# RPL18AB (Large ribosomal subunit protein eL20y) in Arabidopsis thaliana

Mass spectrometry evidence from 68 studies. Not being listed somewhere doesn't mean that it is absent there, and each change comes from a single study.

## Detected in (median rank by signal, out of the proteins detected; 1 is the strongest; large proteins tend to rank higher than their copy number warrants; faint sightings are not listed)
  root: rank 100 of 6600 (5 studies, 20 to 180)
  embryo: rank 59 of 1900 (1 study)
  mature pollen: rank 170 of 3700 (1 study)
  dry seed: rank 160 of 2800 (1 study)
  seed: rank 220 of 4600 (2 studies, 130 to 320)
  cell suspension culture: rank 230 of 4800 (1 study)
  shoot: rank 240 of 4400 (5 studies, 78 to 460)
  whole plant: rank 270 of 4500 (4 studies, 71 to 450)
  cultured cells: rank 260 of 3500 (3 studies, 92 to 580)
  seedling: rank 390 of 3800 (16 studies, middle half 230 to 540)
  leaf: rank 350 of 2800 (11 studies, middle half 310 to 600)
  seedling (Arabidopsis thaliana with Actinacidiphila bryophytorum): rank 340 of 2400 (1 study)
  seedling (Arabidopsis thaliana with Actinacidiphila cocklensis): rank 390 of 2400 (1 study)
  rosette: rank 400 of 2500 (5 studies, 220 to 750)
  leaf epidermis (Arabidopsis thaliana with Fusarium graminearum): rank 670 of 3600 (1 study)
  leaf epidermis: rank 780 of 3700 (1 study)

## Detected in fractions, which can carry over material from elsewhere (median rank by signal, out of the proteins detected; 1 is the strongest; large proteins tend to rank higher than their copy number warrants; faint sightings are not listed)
  seed, polysomes: rank 10 of 5300 (1 study)
  seed, monosomes: rank 47 of 6300 (1 study)
  leaf, cell wall: rank 39 of 2300 (1 study)
  root, plasma membrane: rank 90 of 4800 (1 study)
  inflorescence, nuclei-enriched extract: rank 77 of 3200 (1 study)
  cultured cells, clathrin-coated vesicles: rank 80 of 3400 (1 study)
  leaf, membranes: rank 290 of 2000 (2 studies, 160 to 420)
  leaf nuclei, nuclear extract: rank 280 of 1600 (1 study)
  cotyledon, soluble fraction: rank 460 of 1800 (1 study)
  cell suspension culture, soluble fraction: rank 830 of 6000 (1 study)
  shoot, thylakoids: rank 720 of 2600 (1 study)

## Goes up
  cold (5 °C, 7 days) at low light vs 20 °C at standard light, both with dexamethasone [leaves of hydroponically grown Arabidopsis thaliana plants carrying dexamethasone-inducible HvCKX2 (DEX:CKX)]: 2.9-fold
  26 h vs 6 h after imbibition [seeds of Arabidopsis thaliana Col-0]: 2-fold (n=3)
  lincomycin vs untreated, in gun1-102 mutant [6-day-old Arabidopsis thaliana gun1-102 mutant seedlings]: 2.5-fold (n=3)
  48 h phosphate resupply vs continued phosphate starvation [shoots of Arabidopsis thaliana seedlings]: 1.6-fold (n=4)

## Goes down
  72 h vs 48 h after imbibition [seeds of Arabidopsis thaliana Col-0]: 1.7-fold (n=3)
  Cvi-0 vs Col-0, imbibed seeds, monosomal fraction [seeds of Arabidopsis thaliana accession Cvi-0 vs seeds of Arabidopsis thaliana accession Col-0]: 5.7-fold (n=3)
  150 mM NaCl for 2 days vs untreated, in Col-0 [seedlings of Arabidopsis thaliana Col-0]: 2-fold (n=3)
  nitrogen starvation vs control with nitrogen, in atg7 knockout [Arabidopsis thaliana plants]: 1.6-fold (n=4)

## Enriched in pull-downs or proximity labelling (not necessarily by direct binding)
  SPL-GFP anti-GFP pull-down vs input [anti-GFP pull-downs from nuclear extracts of induced inflorescences of Arabidopsis thaliana pSPL:SPL-GFP pAP1:AP1-GR ap1 cal plants at 9 days after induction vs nuclear extracts of induced inflorescences of Arabidopsis thaliana pSPL:SPL-GFP pAP1:AP1-GR ap1 cal plants at 9 days after induction]: 4.4-fold (n=4)
  UV crosslinked vs non-crosslinked oligo(dT) capture [oligo(dT) RNA interactome capture pull-downs from leaves of mature Arabidopsis thaliana Col-0 plants]: 64-fold (n=4)
  RPL18 pull-down vs Col-0 control [immunoprecipitates from mitochondria-enriched fractions of Arabidopsis thaliana seedlings]: quantified only in RPL18 IP (n=2)
  TML-GFP pull-down vs Col-0 control pull-down [anti-GFP pull-downs from 5-day-old Arabidopsis thaliana seedlings]: 2.9-fold (n=3)
  ERC1-TurboID pull-down vs TurboID alone [streptavidin pull-downs of biotinylated proteins from Arabidopsis thaliana seedlings expressing TurboID]: 2.2-fold (n=3)